## txndc5.S Thioredoxin domain-containing protein 5 in Xenopus laevis [A0A1L8FS49]

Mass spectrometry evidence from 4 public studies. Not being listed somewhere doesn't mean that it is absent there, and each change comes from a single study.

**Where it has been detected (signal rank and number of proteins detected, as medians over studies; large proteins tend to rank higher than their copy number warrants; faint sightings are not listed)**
animal cap blastomeres	no. 200 of 740 (1 study)
D11 blastomere	no. 160 of 430 (1 study)
oocytes	no. 540 of 5100 (1 study)

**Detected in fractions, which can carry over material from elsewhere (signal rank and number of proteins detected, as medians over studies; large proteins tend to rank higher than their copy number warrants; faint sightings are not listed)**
egg extract, sucrose gradient fraction	no. 140 of 2000 (1 study)